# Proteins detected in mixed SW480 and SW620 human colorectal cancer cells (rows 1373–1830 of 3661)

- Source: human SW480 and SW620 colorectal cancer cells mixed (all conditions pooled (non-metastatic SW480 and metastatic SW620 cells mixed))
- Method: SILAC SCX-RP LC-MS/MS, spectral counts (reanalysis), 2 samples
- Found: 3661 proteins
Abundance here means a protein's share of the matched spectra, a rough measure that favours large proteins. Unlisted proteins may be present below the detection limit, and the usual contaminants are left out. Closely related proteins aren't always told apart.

- YBX3  0.018%
- SUPT6H  0.018%
- MPHOSPH10  0.018%
- GNB2  0.018%
- NUDT19  0.018%
- PAK1IP1  0.018%
- SEC23A  0.018%
- PLOD3  0.018%
- CCDC6  0.018%
- HP1BP3  0.018%
- DDX10  0.018%
- LAS1L  0.018%
- PSMA3  0.018%
- CPSF1  0.018%
- SGTA  0.018%
- NAA25  0.018%
- RRP1  0.018%
- WDR82  0.018%
- CISD2  0.018%
- DDX18  0.018%
- OXSR1  0.018%
- TPT1  0.018%
- SAMHD1  0.018%
- ACTA1  0.018%
- DNAAF5  0.018%
- NSUN5  0.018%
- STXBP3  0.018%
- STIM1  0.018%
- CSTF1  0.018%
- ADGRE5  0.018%
- RPA3  0.018%
- SKIC2  0.018%
- WDR12  0.018%
- YLPM1  0.018%
- DDOST  0.018%
- NUP160  0.018%
- NUP35  0.018%
- PEPD  0.018%
- SEC22B  0.018%
- BAIAP2L1  0.018%
- SARS2  0.018%
- CNN2  0.018%
- M6PR  0.018%
- DUS3L  0.018%
- LIG3  0.018%
- BAG2  0.018%
- NOL10  0.018%
- ESD  0.018%
- VAMP8  0.018%
- PHYHIPL  0.018%, found in 1 of 2
- MDN1  0.018%
- FDXR  0.018%
- HEATR1  0.018%
- CEMIP  0.018%
- RAB10  0.018%
- SUN1  0.018%
- TOMM40  0.018%
- ACAD9  0.018%
- ENO2  0.018%
- AGK  0.018%
- CBX5  0.018%
- TUBB6  0.018%
- CLTB  0.018%
- TOP2B  0.017%
- VPS4A  0.017%
- ASPSCR1  0.017%
- PIR  0.017%
- NFXL1  0.017%
- ADK  0.017%
- DAZAP1  0.017%
- LUC7L3  0.017%
- NUCB2  0.017%
- TP53BP1  0.017%
- CSK  0.017%
- KRR1  0.017%
- PTPN6  0.017%
- SLC38A2  0.017%
- ALDOC  0.017%
- CEP170  0.017%
- RBM8A  0.017%
- PPIF  0.017%
- PRPS2  0.017%
- NIPSNAP1  0.017%
- COASY  0.017%
- SNTB1  0.017%
- COPE  0.017%
- SRSF9  0.017%
- IST1  0.017%
- SMNDC1  0.017%
- PRKAA1  0.017%
- MRPS17  0.017%
- CORO1A  0.017%
- FLOT2  0.017%
- SRPRA  0.017%
- ATP5PB  0.017%
- PSME2  0.017%
- PLRG1  0.017%
- MIF  0.017%
- AKAP12  0.017%
- NKRF  0.017%
- ABCD3  0.017%
- RBM17  0.017%
- RPF2  0.017%
- GTF3C4  0.017%
- SNRPA  0.017%
- PLPBP  0.017%
- PNPO  0.017%
- WDR36  0.017%
- RIC8A  0.017%
- RPS6KA1  0.017%
- PGLS  0.017%
- HM13  0.017%
- GNAS  0.017%
- PTPN11  0.017%
- CDV3  0.017%
- CYB5R3  0.017%
- HCCS  0.017%
- PDHX  0.017%
- TBCD  0.017%
- PUM3  0.017%
- PGM3  0.017%
- PSMD10  0.017%
- BRIX1  0.017%
- PARVA  0.017%
- PSMD7  0.017%
- SEH1L  0.017%
- G3BP2  0.017%
- RAP1B  0.017%
- AK3  0.017%
- OGA  0.017%
- GLRX5  0.017%
- SYMPK  0.017%
- CHERP  0.017%
- DNAJA3  0.017%
- LSG1  0.017%
- TM9SF4  0.017%
- ASCC3  0.017%
- PFKM  0.017%
- WDR75  0.017%
- FKBP15  0.017%
- LARP7  0.017%
- PRKCI  0.017%
- EPPK1  0.016%
- MRI1  0.016%
- ADGRG1  0.016%
- MYO1E  0.016%
- HACD3  0.016%
- SMARCB1  0.016%
- DTYMK  0.016%
- FYN  0.016%
- SEC23B  0.016%
- SDF2L1  0.016%
- KIF2A  0.016%
- TERF2  0.016%
- ARID1A  0.016%
- PUS1  0.016%
- STAG2  0.016%
- PPIL1  0.016%
- PREB  0.016%
- NELFA  0.016%
- NDUFS2  0.016%
- TRIP13  0.016%
- PPP1R10  0.016%
- NPLOC4  0.016%
- ARHGEF2  0.016%
- HDHD5  0.016%
- S100A16  0.016%
- SUPV3L1  0.016%
- PRKRA  0.016%
- SLC12A2  0.016%
- VPS29  0.016%
- HNRNPH2  0.016%
- PHF14  0.016%
- KPNA6  0.016%
- RAB3GAP1  0.016%
- SSR3  0.016%
- MRPL13  0.016%
- LRPAP1  0.016%
- SLC4A2  0.016%
- PSPH  0.016%
- NDUFV2  0.016%
- WDHD1  0.016%
- AKAP8L  0.016%
- STT3A  0.016%
- ESYT2  0.016%
- LYPLA1  0.016%
- LAMTOR1  0.016%
- MAP1LC3B2  0.016%
- WDR5  0.016%
- GRSF1  0.016%
- NUP107  0.016%
- TRIM47  0.016%
- PTRHD1  0.016%
- LSM2  0.016%
- MRPL44  0.016%
- DHCR24  0.016%
- UAP1L1  0.016%
- TFG  0.016%
- DDAH2  0.016%
- NTMT1  0.016%
- RRP8  0.016%
- TSG101  0.016%
- TXNL1  0.016%
- HMGN3  0.016%
- DARS2  0.016%
- PPP4R3A  0.016%
- PPP4R2  0.016%
- EHD4  0.016%
- CHD1  0.016%
- SURF4  0.016%
- SLC16A3  0.016%
- POLR1C  0.016%
- MAGED2  0.016%
- RABGAP1  0.016%
- TUBA4A  0.016%
- GON7  0.016%
- RBM27  0.016%
- UBE2O  0.016%
- UBAP2  0.016%
- SLC25A3  0.016%
- PABPN1  0.016%
- YME1L1  0.015%
- GNAI3  0.015%
- TUBA1C  0.015%
- STXBP2  0.015%
- PFDN4  0.015%
- PTGES2  0.015%
- STUB1  0.015%
- BIRC6  0.015%
- SNX9  0.015%
- PEA15  0.015%
- ARHGAP1  0.015%
- STRN  0.015%
- GAR1  0.015%
- SHMT1  0.015%
- POF1B  0.015%, found in 1 of 2
- NAPG  0.015%
- SNX5  0.015%
- NAA10  0.015%
- PCM1  0.015%
- CCDC22  0.015%, found in 1 of 2
- EPB41L1  0.015%, found in 1 of 2
- COX5A  0.015%
- TMEM59  0.015%
- MAVS  0.015%
- EIF3K  0.015%
- H1-3  0.015%
- RBX1  0.015%
- RPA2  0.015%
- NCKAP1  0.015%
- ARFIP1  0.015%
- EXOC4  0.015%
- MRPS18B  0.015%
- RBM33  0.015%
- ALDH3A2  0.015%
- UPF3B  0.015%
- AP1M1  0.015%
- NUP37  0.015%
- BCCIP  0.015%
- ATP5IF1  0.015%
- UBE2I  0.015%
- MARCKS  0.015%
- PPT1  0.015%
- POLR2H  0.015%
- CIAO1  0.015%
- USP15  0.015%
- HMOX2  0.015%
- NUBP1  0.015%
- ATP6V0A1  0.015%
- POLR1A  0.015%
- ZNF207  0.015%
- VAMP3  0.015%
- EDC3  0.015%
- MRPS31  0.015%
- CARM1  0.015%
- VTA1  0.015%
- AMPD2  0.015%
- TBRG4  0.015%
- ELOC  0.015%
- STK4  0.015%
- PPP2R5E  0.015%
- HSPA14  0.015%
- ATP5MG  0.015%
- RTCA  0.015%
- NIPSNAP2  0.015%
- ERC1  0.015%
- SMARCC1  0.015%
- TAF15  0.015%
- ARL3  0.015%
- CTSA  0.015%
- ME2  0.015%
- NDUFA10  0.015%
- SCAMP3  0.015%
- NDUFB10  0.015%
- AKAP8  0.015%
- PSPC1  0.015%
- ACTR1A  0.015%
- AIMP2  0.015%
- GMPPB  0.015%
- TTN  0.015%
- SRRM1  0.015%
- GPKOW  0.015%
- U2AF1  0.015%
- H2AZ1  0.015%
- SAP18  0.015%
- STAMBP  0.015%
- TXNDC17  0.014%
- UBR5  0.014%
- CYC1  0.014%
- RDH13  0.014%
- EIF2B3  0.014%
- PSMA5  0.014%
- BANF1  0.014%
- MRPS27  0.014%
- NCOA5  0.014%
- MRPL15  0.014%
- RAB18  0.014%
- LIN7C  0.014%
- KGD4  0.014%
- OXCT1  0.014%
- WDR55  0.014%
- UQCRH  0.014%
- NDUFA9  0.014%
- TTC1  0.014%
- PURA  0.014%
- LEMD3  0.014%
- SCAF4  0.014%
- TMED4  0.014%
- IPO4  0.014%
- GGH  0.014%
- DLG1  0.014%
- FAHD2A  0.014%
- GDI1  0.014%
- KIF4A  0.014%
- GSK3A  0.014%
- ANKRD28  0.014%
- GTF2F1  0.014%
- RPL36  0.014%
- MAPKAPK3  0.014%
- TAX1BP1  0.014%
- SH3BGRL3  0.014%
- LPCAT2  0.014%
- DBR1  0.014%
- AKR1B1  0.014%, found in 1 of 2
- IRF2BP2  0.014%
- MSH3  0.014%
- GLG1  0.014%
- NIPBL  0.014%
- IRF2BP1  0.014%
- RTF1  0.014%
- ACOT2  0.014%
- SUMF2  0.014%
- HDGFL2  0.014%
- SLC12A7  0.014%
- PPP1R7  0.014%
- ENOPH1  0.014%
- NUP50  0.014%
- INPP5D  0.014%
- DCAF7  0.014%
- NAA50  0.014%
- RASA1  0.014%
- ST13P4  0.014%
- FKBP10  0.014%
- NUDT4  0.014%
- ATXN10  0.014%
- POP1  0.014%
- GNPNAT1  0.014%
- UFL1  0.014%
- ITGB1  0.014%
- LPP  0.014%
- SSR4  0.014%
- COX5B  0.014%
- RAVER1  0.014%
- ANKFY1  0.014%
- TST  0.014%
- SF3B6  0.014%
- RSRC2  0.014%
- SRP54  0.014%
- PPP1R8  0.014%
- CENPV  0.014%
- RBBP4  0.014%
- GCSH  0.014%
- MTX1  0.013%
- TBL2  0.013%
- SACM1L  0.013%
- OCIAD2  0.013%
- USP39  0.013%
- POLR1G  0.013%
- COPS3  0.013%
- NEK9  0.013%
- KIFBP  0.013%
- AARSD1  0.013%
- ARPC5  0.013%
- TMEM106B  0.013%
- ATP5PF  0.013%
- SH3GLB1  0.013%
- CNOT1  0.013%
- HOOK1  0.013%
- ABI1  0.013%
- APRT  0.013%
- CBX1  0.013%
- APLP2  0.013%
- REEP5  0.013%
- FAM50A  0.013%
- PTPN23  0.013%
- SRP19  0.013%
- MTX2  0.013%
- DNAJC11  0.013%
- MVD  0.013%
- EIF2B2  0.013%
- CMAS  0.013%
- PYCR2  0.013%
- GNL1  0.013%
- LYRM7  0.013%
- NOP16  0.013%
- CCDC43  0.013%
- AUP1  0.013%
- CPSF3  0.013%
- RSU1  0.013%
- REXO4  0.013%
- BZW2  0.013%
- AP2A1  0.013%
- DDX51  0.013%
- RFC4  0.013%
- CDC73  0.013%
- PRMT3  0.013%
- SPR  0.013%
- ZNF787  0.013%
- UBA3  0.013%
- MRPS23  0.013%
- ATP6V1E1  0.013%
- UROD  0.013%
- TM9SF3  0.013%
- PPP1CB  0.013%
- CHMP2A  0.013%
- MIPEP  0.013%
- RTKN  0.013%
- UBXN7  0.013%
- PBRM1  0.013%
- AP3S1  0.013%
- GATAD2A  0.013%
- SNRPF  0.013%
- GTF3C3  0.013%
- COIL  0.013%
- MBNL1  0.013%
- SUMO2  0.013%
- PAPSS1  0.013%
- ATP6V1D  0.013%
- PALS2  0.013%
- GRWD1  0.013%
- C11orf98  0.013%
- FTH1  0.013%
- RPL37A  0.013%
- PSMA4  0.013%
- PDCD2L  0.013%
- SH3KBP1  0.013%
- CSNK2B  0.013%
- MCCC1  0.013%